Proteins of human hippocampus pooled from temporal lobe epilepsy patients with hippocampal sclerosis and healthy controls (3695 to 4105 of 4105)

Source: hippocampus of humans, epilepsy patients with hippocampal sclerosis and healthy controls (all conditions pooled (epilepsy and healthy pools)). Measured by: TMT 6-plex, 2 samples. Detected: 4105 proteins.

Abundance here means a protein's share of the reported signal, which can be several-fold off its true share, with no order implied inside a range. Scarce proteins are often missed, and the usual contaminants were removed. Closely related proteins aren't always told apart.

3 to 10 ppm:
* ABI3
* ACSS3
* ACTL6B
* ACTN3
* AGPAT4
* AGPAT5
* AJAP1
* AKAP10
* ALDH3A2
* APBA2
* APBB1IP
* APC
* API5
* ARAP1
* ARF4
* ARFIP1
* ARHGEF40
* ARMC6
* ARPC1B
* ARVCF
* ATG9A
* BMP2K
* C1orf21
* C1orf43
* C1orf50
* C2
* C2CD2
* C2CD4C
* C2CD5
* CACNA1B
* CACNB2
* CAND2
* CAPRIN2
* CASTOR2
* CCDC28A
* CCSAP
* CDC27
* CDKL5
* CEP128
* CHERP
* CLIC6
* CLPP
* CLSTN3
* CLUH
* CNDP1
* CNTN5
* COPS7B
* CPEB2
* CPSF7
* CSTF3
* CTTNBP2NL
* DAAM1
* DAP3
* DCPS
* DDR1
* DDX39A
* DDX46
* DERA
* DIRAS1
* DMAC2L
* DOCK5
* DPH5
* EDC3
* EIPR1
* EPB41
* ERBIN
* ERO1A
* EXOG
* FAM234B
* FBLN2
* FBP1
* FCER1G
* FCGBP
* FDX1
* FEZ1
* FIBP
* FKBP9
* GATAD2B
* GLS2
* GNA12
* GNG3
* GNPNAT1
* GRIP1
* GRK3
* GSTM4
* GUCY1B1
* HCN2
* HECTD3
* HK2
* HLA-A
* HMBS
* HNRNPAB
* HOOK1
* HYCC1
* IDE
* IDS
* IFI16
* IGF2R
* ILKAP
* ITFG1
* ITM2B
* JAK1
* JPH3
* KCNIP4
* KPNA3
* KSR2
* LPCAT1
* LRCH2
* LRP4
* LRRC8D
* LRRFIP2
* MAIP1
* MAP4K3
* MBNL1
* MFGE8
* MID1
* MLYCD
* MOCS3
* MRPL16
* MRPL47
* MTHFD1L
* MTMR6
* MZT2A
* NBAS
* NF2
* NMT2
* NPDC1
* NSMF
* NUFIP2
* OSBP2
* OSBPL10
* OSGEP
* OTUD7A
* PAK5
* PBLD
* PCYT1A
* PDCD4
* PDE4D
* PDE4DIP
* PDK1
* PIP5K1A
* PITPNM3
* PKN1
* PLXND1
* PNKD
* PNMA6F
* POLDIP3
* POLR2B
* POLR2I
* POTEKP
* PPDPF
* PPP1R14C
* PPP2R2B
* PPP4C
* PPP4R4
* PRKAB1
* PSME3
* PTEN
* PTPN9
* PUM1
* PVALB
* PYM1
* RAB33B
* RAB4A
* RAD50
* RALYL
* RASA2
* RASA3
* RASAL2
* RASSF2
* RBM26
* RBM4B
* RBM8A
* RECQL
* RIC8A
* RIMS3
* RIPK2
* RMC1
* RMND5A
* RNF40
* ROBO1
* RPRD1B
* RRAGC
* SACS
* SAP18
* SEMA7A
* SERGEF
* SFXN4
* SH3PXD2B
* SH3RF1
* SLC15A2
* SLC25A18
* SLC44A2
* SLITRK4
* SMC1A
* SNRNP200
* SPATS2L
* SPTLC1
* SRRT
* SSRP1
* ST13P4
* STARD7
* STAT3
* STAT6
* STK11
* STX2
* SUMF2
* SYNJ2
* TAOK3
* TBC1D1
* TBC1D4
* TBCK
* TBK1
* TCAF1
* TCP11L1
* TERF2
* TGFBI
* TIAM2
* TMEM132A
* TMEM163
* TMEM43
* TMOD3
* TOMM22
* TOP2B
* TPM2
* TRAF2
* TRAPPC11
* TUSC2
* TXNL4B
* UAP1L1
* UBAP1
* UBE2D1
* UBP1
* UBXN10
* ULK3
* VAMP1
* VPS13D
* VPS26C
* WASHC2C
* WASHC5
* WDR54
* WFS1
* WWOX
* XKR4
* YLPM1
* YOD1
* ZNF365
* ZNRD2

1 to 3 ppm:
* ABCB7
* ADGRB3
* AGAP1
* AGO2
* AKAP9
* ANO10
* ANP32B
* AQP1
* ARHGEF10L
* ASAP2
* ATP2A1
* ATP4A
* ATP8A2
* ATXN3
* BBS4
* BICD1
* BLOC1S5
* BTN2A1
* CACNA1A
* CDH6
* CNOT10
* CNOT3
* COMMD5
* CPD
* CRELD2
* CROCC
* CSTF2T
* CTNNA1
* DCK
* DNAJC9
* DOCK1
* DPH2
* DYRK1A
* EIF4ENIF1
* ELP1
* EPHB2
* EVI2A
* EXD2
* FAM221A
* FBLL1
* FCSK
* FLT1
* GABRB3
* GGA2
* GGACT
* GID8
* GPT
* GRM1
* GRM7
* HDAC2
* HSCB
* HYI
* IFIT1
* IGKV3D-15
* ILDR2
* INPPL1
* IRAG1
* JAGN1
* KCNJ6
* KIF13B
* KNDC1
* LNPEP
* LRP1B
* LSM4
* MARS2
* MATK
* MCF2L
* MED15
* MICALL1
* MNDA
* MROH1
* MRPS7
* MT1X
* MYO1F
* NAA10
* NDE1
* NEMF
* NOL3
* NUDT11
* NUDT16
* NUP98
* PCDH17
* PCDH19
* PCDHB8
* PCNT
* PDPR
* PGM5
* PLS1
* POLR2M
* POTEF
* PPM1G
* PRPS1L1
* PTP4A1
* RAD21
* RBBP7
* RBM17
* RIGI
* RMND1
* RPS6KA3
* RRAS2
* SEC23B
* SERPINB8
* SERPINH1
* SESTD1
* SIPA1L3
* SPRYD7
* SRGAP1
* ST13P5
* STX6
* TENM3
* TFRC
* TGOLN2
* TMEM192
* TNS2
* TOR1AIP2
* TRIOBP
* TRMT112
* TRUB1
* UBXN2B
* URI1
* VPS36
* VPS8
* XRCC4
* YME1L1
* YRDC
* ZNF326
* ZNF638

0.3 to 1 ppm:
* ADSS1
* ANKRD17
* BBS1
* C9
* CCDC51
* CDH4
* CNNM2
* COG5
* DNAJB5
* ENY2
* FAM89B
* FAM91A1
* GNAL
* HK3
* KIF3C
* LMAN2
* MAGED2
* MB21D2
* MMS19
* MYOF
* OSBPL11
* PIK3C2A
* PIKFYVE
* PPBP
* PPP2R1B
* PRKCQ
* PRPF6
* RAB3D
* RHOQ
* RPRD1A
* SAFB2
* SGSM2
* SUGP2
* TNPO2

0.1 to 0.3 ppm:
* PIP5KL1
* STAT2